NUCKS1 – Nuclear ubiquitous casein and cyclin-dependent kinase substrate 1 in Homo sapiens (entries 1 to 274 of 1096)

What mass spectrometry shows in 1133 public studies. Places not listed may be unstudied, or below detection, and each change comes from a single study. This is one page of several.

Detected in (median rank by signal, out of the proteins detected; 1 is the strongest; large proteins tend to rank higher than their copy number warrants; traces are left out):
* iPSC-derived retinal pigment epithelium [rank 30 of 7600 (1 study)]
* telencephalic organoids [rank 94 of 5900 (1 study)]
* SEM cells [rank 110 of 8100 (1 study)]
* DAOY cells [rank 110 of 7000 (1 study)]
* metastatic pancreatic ductal adenocarcinoma tumor [rank 170 of 7000 (1 study)]
* mammary xenograft tumor (Homo sapiens with Mus musculus) [rank 250 of 8100 (1 study)]
* Merkel cell carcinoma xenograft tumor (Homo sapiens with Mus musculus) [rank 320 of 11000 (1 study)]
* olfactory bulb [rank 200 of 3300 (1 study)]
* LPS141 cells [rank 280 of 6600 (1 study)]
* blastocyst [rank 270 of 5800 (1 study)]
* neurons [rank 280 of 5800 (1 study)]
* double-positive cells [rank 290 of 5800 (1 study)]
* olfactory mucosa [rank 240 of 3300 (1 study)]
* neural progenitor cells [rank 390 of 7300 (3 studies, 120 to 450)]
* Huh7 xenograft tumor (Homo sapiens with Mus musculus) [rank 310 of 4400 (1 study)]
* differentiated SH-SY5Y cells [rank 180 of 1300 (1 study)]
* pericytes (Homo sapiens with Severe acute respiratory syndrome coronavirus 2) [rank 390 of 6500 (1 study)]
* T2 cells [rank 340 of 4700 (1 study)]
* pericytes (Homo sapiens with Human immunodeficiency virus 1 with Severe acute respiratory syndrome coronavirus 2) [rank 400 of 6500 (1 study)]
* prostate cancer organoids [rank 430 of 7100 (1 study)]
* metastatic tumor [rank 240 of 2100 (1 study)]
* NT2-D1 cells [rank 360 of 4800 (1 study)]
* medulloblastoma tumor [rank 480 of 8300 (1 study)]
* CD34+ hematopoietic stem/progenitor cells [rank 450 of 7000 (1 study)]
* 3D bone model [rank 320 of 3300 (1 study)]
* intermediate monocytes [rank 360 of 4100 (1 study)]
* LNCaP AI cells [rank 480 of 6700 (1 study)]
* brain organoids (Homo sapiens with Oropouche virus) [rank 450 of 5200 (1 study)]
* DKFZ-BT40 cells [rank 480 of 5600 (1 study)]
* tumor [rank 510 of 6200 (1 study)]
* 143B cells [rank 440 of 4500 (1 study)]
* iPSC-derived cardioids [rank 450 of 4600 (1 study)]
* imBMEP-A cells [rank 400 of 3500 (1 study)]
* pancreatic neuroendocrine neoplasm [rank 590 of 7000 (1 study)]
* melanoma [rank 610 of 7300 (3 studies, 490 to 1800)]
* pancreatic islets [rank 460 of 4100 (4 studies, 53 to 1000)]
* T-ALL cells [rank 500 of 4800 (2 studies, 300 to 700)]
* B cells [rank 490 of 4400 (2 studies, 450 to 520)]
* skin tumor [rank 600 of 6500 (1 study)]
* iPSC-derived dopaminergic neurons [rank 700 of 8800 (1 study)]
* KCNR cells [rank 700 of 8700 (1 study)]
* intrahepatic cholangiocarcinoma cell lines [rank 390 of 2700 (1 study)]
* mammary epithelial and breast cancer cell lines [rank 510 of 4300 (1 study)]
* mobilized peripheral blood CD34+ cells [rank 710 of 8300 (1 study)]
* peripheral blood mononuclear cells [rank 600 of 5900 (5 studies, 460 to 1800)]
* LGG275 astrocytoma cells [rank 570 of 5300 (1 study)]
* neural stem cell spheroids [rank 400 of 2600 (1 study)]
* chorionic villus [rank 210 of 680 (1 study)]
* MCF7-TR cells [rank 290 of 1300 (1 study)]
* skin [rank 480 of 3600 (6 studies, 300 to 2600)]
* brainstem [rank 510 of 4000 (1 study)]
* kidney organoids [rank 510 of 3800 (2 studies, 470 to 560)]
* endothelial colony forming cells [rank 760 of 8300 (1 study)]
* OCI-AML2 cells [rank 600 of 5200 (2 studies, 260 to 940)]
* UPMD2 cells [rank 470 of 3200 (1 study)]
* perirhinal cortex [rank 590 of 4900 (1 study)]
* tumor interstitial fluid [rank 310 of 1400 (2 studies, 270 to 350)]
* SK-MEL-147 cells [rank 750 of 8000 (1 study)]
* NCI-H1975 cells [rank 620 of 5500 (2 studies, 300 to 950)]
* C3A cells [rank 500 of 3400 (1 study)]
* iPSC-derived astrocytes (Homo sapiens with JC polyomavirus) [rank 740 of 7600 (1 study)]
* brain endothelial cells [rank 790 of 8500 (1 study)]
* SH-SY5Y cells [rank 730 of 7300 (14 studies, middle half 360 to 1200)]
* Flp-In 293 cells [rank 760 of 7700 (1 study)]
* kidney endothelial cells [rank 800 of 8500 (1 study)]
* LM3 cells [rank 630 of 5300 (1 study)]
* ovary [rank 530 of 3600 (2 studies, 240 to 820)]
* entorhinal cortex [rank 620 of 4800 (1 study)]
* pericytes [rank 720 of 6500 (1 study)]
* CA1 region of hippocampus [rank 660 of 5300 (1 study)]
* frontal lobe [rank 490 of 3000 (1 study)]
* spleen [rank 520 of 3200 (1 study)]
* SK-MEL-2 cells [rank 750 of 6600 (1 study)]
* aortic endothelial cells [rank 730 of 6100 (2 studies, 520 to 930)]
* KM12L4a cells [rank 700 of 5600 (1 study)]
* Ewing sarcoma xenograft tumors (Homo sapiens with Mus musculus) [rank 700 of 5600 (1 study)]
* lung airway cells [rank 360 of 1500 (1 study)]
* Ewing sarcoma cells [rank 820 of 7300 (1 study)]
* AML cells [rank 730 of 5800 (4 studies, 360 to 3300)]
* dorsolateral prefrontal cortex [rank 510 of 2800 (1 study)]
* dermal interstitial fluid [rank 360 of 1300 (1 study)]
* SGBS preadipocytes [rank 510 of 2600 (1 study)]
* liver endothelial cells [rank 910 of 8400 (1 study)]
* nasal epithelium ALI culture (Homo sapiens with Severe acute respiratory syndrome coronavirus 2) [rank 650 of 4300 (1 study)]
* 293T cells (Homo sapiens with Severe acute respiratory syndrome coronavirus 2) [rank 870 of 7600 (1 study)]
* stem cell-derived islets [rank 690 of 4700 (1 study)]
* lung endothelial cells [rank 920 of 8500 (1 study)]
* VCaP cells [rank 800 of 6300 (2 studies, 680 to 910)]
* glioblastoma cells [rank 820 of 6400 (5 studies, 520 to 3000)]
* cerebellar cortex [rank 400 of 1500 (1 study)]
* leukemic stem/progenitor cells [rank 910 of 7800 (1 study)]
* nasal epithelium ALI culture [rank 680 of 4300 (1 study)]
* SiHa cells (Homo sapiens with Human papillomavirus type 16) [rank 650 of 3900 (1 study)]
* hematopoietic stem cells [rank 610 of 3500 (1 study)]
* Flp-In T-REx 293 cells [rank 950 of 8300 (1 study)]
* Ishikawa cells [rank 770 of 5400 (2 studies)]
* cortex-derived Silk-Ovarioids [rank 260 of 580 (1 study)]
* ovarian carcinoma [rank 720 of 4400 (1 study)]
* OPM-2 cells [rank 980 of 8100 (1 study)]
* Kasumi-1 cells [rank 730 of 4500 (3 studies, 590 to 3000)]
* LS174T cells [rank 840 of 6000 (1 study)]
* colon [rank 720 of 4300 (5 studies, 210 to 1100)]
* induced neurons [rank 900 of 6700 (4 studies, 190 to 1700)]
* A375 cells [rank 840 of 5800 (11 studies, middle half 670 to 1700)]
* RCC4 cells [rank 880 of 6300 (1 study)]
* NALM-6 cells [rank 1000 of 8100 (1 study)]
* medulloblastoma [rank 970 of 7700 (2 studies, 460 to 1500)]
* SK-N-SH cells [rank 640 of 3300 (1 study)]
* MAST109 cells [rank 1000 of 8700 (1 study)]
* DKFZ-BT66 cells [rank 860 of 5700 (1 study)]
* HEK293 Flp-In cells [rank 1000 of 8400 (1 study)]
* ovarian tumor [rank 980 of 7300 (3 studies, 960 to 2500)]
* OMM2.5 cells [rank 660 of 3400 (1 study)]
* PSN1 cells [rank 1100 of 8900 (1 study)]
* MCF7 and T47D cells [rank 1000 of 7400 (1 study)]
* carotid atherosclerotic plaque [rank 780 of 4400 (1 study)]
* stratum corneum [rank 700 of 3500 (1 study)]
* Mast97 cells [rank 1100 of 8700 (1 study)]
* ERα-CALUX cells [rank 810 of 4700 (1 study)]
* BeWo b30 cells [rank 750 of 4000 (1 study)]
* pancreas [rank 800 of 4500 (3 studies, 750 to 2000)]
* 2-cell embryo [rank 920 of 6100 (1 study)]
* HEK293 cells [rank 930 of 6000 (46 studies, middle half 570 to 1400)]
* CD8+ T cell clones [rank 640 of 2800 (1 study)]
* exocrine pancreas [rank 920 of 5800 (2 studies, 830 to 1000)]
* transplanted colon organoids [rank 830 of 4700 (1 study)]
* embryonic stem cells [rank 1100 of 8100 (4 studies, 680 to 3100)]
* hTERT RPE-1 cells [rank 1100 of 7800 (2 studies, 790 to 1400)]
* MCF10A cells [rank 820 of 4500 (10 studies, middle half 390 to 1800)]
* uterine fluid [rank 600 of 2400 (1 study)]
* 293T cells [rank 900 of 5400 (2 studies, 780 to 1000)]
* keratinocytes [rank 760 of 3800 (3 studies, 580 to 1400)]
* SK-HEP-1 cells [rank 750 of 3600 (1 study)]
* TEX cells [rank 1000 of 6800 (1 study)]
* bronchoalveolar lavage fluid [rank 550 of 2000 (1 study)]
* WM239A cells [rank 1100 of 7200 (1 study)]
* low-grade serous ovarian carcinoma cell lines [rank 930 of 5500 (1 study)]
* SupT1 cells [rank 610 of 2300 (1 study)]
* breast [rank 750 of 3500 (2 studies, 700 to 790)]
* SK-N-SH cells (Homo sapiens with West Nile virus) [rank 720 of 3200 (1 study)]
* blood outgrowth endothelial cells [rank 1200 of 8300 (1 study)]
* NCI-H2030 cells [rank 960 of 5600 (2 studies, 440 to 1500)]
* midbrain organoids [rank 850 of 4400 (2 studies, 410 to 1300)]
* umbilical cord blood [rank 600 of 2200 (1 study)]
* A375R cells [rank 980 of 5600 (1 study)]
* LP-1 cells [rank 1200 of 8100 (1 study)]
* PANC-1 and stellate cell co-culture [rank 610 of 2200 (1 study)]
* KGN cells [rank 840 of 4100 (3 studies, 410 to 1100)]
* dermal fibroblasts [rank 880 of 4500 (6 studies, 280 to 3100)]
* CD3+ T cells [rank 730 of 3100 (1 study)]
* cardiac endothelial cells [rank 1200 of 8400 (1 study)]
* MD55A3 cells [rank 1200 of 7700 (1 study)]
* JSQ-3 cells [rank 760 of 3300 (1 study)]
* trophectoderm-like cells [rank 1200 of 8600 (1 study)]
* HUVEC [rank 1100 of 6500 (5 studies, 490 to 1600)]
* prefrontal cortex [rank 960 of 5100 (2 studies, 540 to 1400)]
* cardiac organoids [rank 950 of 5000 (2 studies, 740 to 1200)]
* bile duct [rank 400 of 880 (1 study)]
* differentiated neural progenitor cells [rank 1000 of 5900 (1 study)]
* iPSC-derived neural cells [rank 1200 of 8300 (1 study)]
* BT-549 cells [rank 1100 of 5900 (4 studies, 600 to 1700)]
* liver metastasis [rank 1200 of 7000 (1 study)]
* melanoma tumor [rank 720 of 2700 (1 study)]
* T47D cells [rank 1000 of 5200 (6 studies, 490 to 2400)]
* SK-N-SH cells (Homo sapiens with Japanese encephalitis virus) [rank 790 of 3200 (1 study)]
* THP-1 macrophages [rank 890 of 4000 (10 studies, middle half 380 to 1100)]
* MM.1S cells [rank 1100 of 6400 (6 studies, 730 to 3200)]
* KBM-7 cells [rank 1200 of 7500 (1 study)]
* CD8+ CAR-T cells [rank 1100 of 6400 (1 study)]
* hippocampus [rank 910 of 4100 (4 studies, 510 to 1700)]
* NT2 cells [rank 1100 of 6100 (2 studies, 79 to 2100)]
* fibroblasts (Homo sapiens with Human betaherpesvirus 5) [rank 1200 of 6900 (1 study)]
* HEK293T cells [rank 1000 of 5200 (35 studies, middle half 690 to 2100)]
* monocytes [rank 790 of 3000 (3 studies, 680 to 970)]
* limbal epithelial stem cells [rank 920 of 4100 (1 study)]
* MCF7 cells [rank 990 of 4600 (28 studies, middle half 520 to 1300)]
* WM-266-4 cells [rank 730 of 2500 (1 study)]
* 1BR3-hTERT cells [rank 1300 of 7400 (1 study)]
* regulatory T cells [rank 820 of 3100 (1 study)]
* colon organoids [rank 1000 of 4800 (2 studies, 900 to 1200)]
* HGEK-16 gingival keratinocytes (Homo sapiens with Aggregatibacter aphrophilus) [rank 860 of 3300 (1 study)]
* retina [rank 960 of 4100 (2 studies, 480 to 1400)]
* HLE-B3 cells [rank 1000 of 4600 (1 study)]
* SK-N-BE(2) cells [rank 1200 of 6600 (2 studies, 490 to 2000)]
* iPSC-derived neuronal cells [rank 1300 of 7600 (1 study)]
* SK-N-BE(2)-C cells [rank 1000 of 4700 (1 study)]
* colon goblet cells [rank 1200 of 6800 (1 study)]
* myotubes [rank 890 of 3500 (2 studies, 370 to 1400)]
* NCM460 cells [rank 560 of 1300 (1 study)]
* neutrophils [rank 820 of 2900 (2 studies, 470 to 1200)]
* SIG-M5 cells [rank 1200 of 5800 (1 study)]
* medulla-derived Silk-Ovarioids [rank 370 of 580 (1 study)]
* H1688 cells [rank 720 of 2200 (1 study)]
* BT-20 cells [rank 1400 of 8100 (1 study)]
* chronic lymphocytic leukemia cells [rank 960 of 3800 (3 studies, 600 to 1600)]
* brainstem organoids [rank 860 of 3000 (1 study)]
* conventional CD4+ T cells [rank 850 of 3000 (1 study)]
* Huh7 cells (Homo sapiens with MERS coronavirus) [rank 1300 of 6900 (1 study)]
* cerebral organoids [rank 1200 of 5400 (7 studies, 350 to 2100)]
* NCI-H929 cells [rank 1500 of 8500 (1 study)]
* lung tumor [rank 1100 of 5300 (2 studies, 1100 to 1200)]
* embryoid bodies [rank 1300 of 7200 (1 study)]
* HPAC cells [rank 1000 of 4100 (2 studies, 990 to 1000)]
* EBC-1 cells [rank 1300 of 7100 (1 study)]
* MEL202 R625G-DEG cells [rank 1400 of 7900 (1 study)]
* kidney [rank 870 of 3000 (3 studies, 320 to 1400)]
* myoblasts (Homo sapiens with Zika virus) [rank 920 of 3300 (1 study)]
* H9 embryonic stem cells [rank 1100 of 4600 (1 study)]
* astrocytes (Homo sapiens with Severe acute respiratory syndrome coronavirus 2) [rank 1200 of 5600 (1 study)]
* T cells [rank 880 of 3000 (5 studies, 430 to 1800)]
* naive B cells [rank 930 of 3300 (2 studies, 470 to 1400)]
* Expi293F cells [rank 950 of 3400 (1 study)]
* Capan-2 cells [rank 970 of 3600 (2 studies, 940 to 1000)]
* A549 cells (Homo sapiens with Influenza A virus) [rank 1500 of 8600 (3 studies, 580 to 2200)]
* exocrine pancreas parenchyma [rank 810 of 2500 (1 study)]
* PNT1A cells [rank 1200 of 5300 (1 study)]
* dermal microvascular endothelial cells [rank 1400 of 6700 (2 studies, 1300 to 1400)]
* coronary artery smooth muscle cells [rank 990 of 3600 (2 studies, 980 to 1000)]
* breast cell lines [rank 810 of 2300 (1 study)]
* cerebellum [rank 1000 of 3800 (3 studies, 97 to 1400)]
* Huh7 cells [rank 1400 of 7400 (8 studies, middle half 1100 to 2200)]
* EOL-1 cells [rank 1300 of 5900 (1 study)]
* U1 cells (Homo sapiens with Human immunodeficiency virus 1) [rank 1300 of 6400 (1 study)]
* head and neck squamous cell carcinoma tumor [rank 1600 of 9200 (1 study)]
* Panc-1 cells [rank 1300 of 5900 (7 studies, 780 to 2600)]
* GSC456 glioblastoma stem cells [rank 1400 of 7000 (1 study)]
* LNCaP cells [rank 1300 of 6000 (5 studies, 870 to 4000)]
* right atrium [rank 1200 of 5200 (2 studies, 1100 to 1300)]
* bronchial epithelial cells [rank 890 of 2700 (2 studies, 370 to 1400)]
* SK-OV-3 cells [rank 930 of 2900 (5 studies, 120 to 2600)]
* podocytes [rank 920 of 2900 (1 study)]
* Patu-T cells [rank 900 of 2800 (1 study)]
* HGEK-16 gingival keratinocytes (Homo sapiens with Aggregatibacter actinomycetemcomitans) [rank 990 of 3300 (1 study)]
* MDA-MB-231 cells [rank 1200 of 4500 (33 studies, middle half 780 to 1500)]
* iPSC-derived neurons [rank 1300 of 5600 (4 studies, 470 to 1400)]
* Panc 10.05 cells [rank 1300 of 5500 (1 study)]
* SeAx cells [rank 1000 of 3500 (1 study)]
* ARPE-19 cells [rank 1400 of 6600 (2 studies, 880 to 1900)]
* A549 cells (Homo sapiens with Simian adenovirus Y25 with Severe acute respiratory syndrome coronavirus 2) [rank 1400 of 6400 (1 study)]
* dermal lymphatic endothelial cells [rank 1200 of 4600 (1 study)]
* prostate cancer cells [rank 1600 of 8400 (2 studies, 400 to 2800)]
* 92-1 cells [rank 960 of 2900 (1 study)]
* CD8+ T cells [rank 810 of 2100 (3 studies, 450 to 1500)]
* AMO-1 cells [rank 1100 of 3900 (2 studies, 660 to 1600)]
* iPSC-derived cardiomyocytes [rank 1400 of 6000 (3 studies, 1100 to 2800)]
* LNCaP-abl cells [rank 770 of 1900 (1 study)]
* HK-2 cells (Homo sapiens with Severe acute respiratory syndrome coronavirus 2) [rank 1200 of 4300 (1 study)]
* OCI-AML5 cells [rank 1400 of 5900 (1 study)]
* aortic smooth muscle cells [rank 1300 of 5300 (1 study)]
* OKF6/TERT1 cells [rank 1200 of 4100 (1 study)]
* umbilical vein endothelial cells [rank 1300 of 5400 (5 studies, 650 to 1900)]
* pancreatic stroma [rank 810 of 2000 (1 study)]
* interventricular septum [rank 1300 of 5400 (1 study)]
* trigeminal ganglion [rank 880 of 2300 (1 study)]
* infrarenal aorta [rank 890 of 2300 (1 study)]
* THP-1 cells [rank 1300 of 5000 (16 studies, middle half 380 to 1600)]
* pluripotent stem cell-derived neurons [rank 1200 of 4100 (1 study)]
* left atrium [rank 1300 of 5300 (1 study)]
* pancreatic tumor [rank 1600 of 7600 (3 studies, 320 to 1800)]
* CD4+CCR6+ T cells [rank 1300 of 5000 (1 study)]
* gastric cancer cell lines [rank 1600 of 7500 (1 study)]
* SW1463 cells [rank 1700 of 8600 (1 study)]
* primary hepatocytes [rank 1400 of 5400 (2 studies, 1100 to 1600)]
* prostate [rank 930 of 2500 (4 studies, 260 to 1000)]
* frontal cortex [rank 950 of 2600 (4 studies, 800 to 2300)]
* heart [rank 1200 of 4200 (3 studies, 1200 to 2700)]
* hepatocytes [rank 1200 of 4300 (6 studies, 830 to 3000)]
* brown adipocytes [rank 1000 of 3100 (1 study)]
* hippocampal graft (Homo sapiens with Mus musculus) [rank 1600 of 7600 (1 study)]
* iPSC-derived cardiac cells [rank 1600 of 6800 (1 study)]
* Mono-Mac-6 cells [rank 1500 of 6000 (1 study)]
* 22Rv1 cells [rank 1300 of 5100 (9 studies, middle half 920 to 1700)]
* BEAS-2B cells [rank 790 of 1700 (2 studies, 240 to 1300)]
* HGEK-16 gingival keratinocytes [rank 1000 of 3100 (1 study)]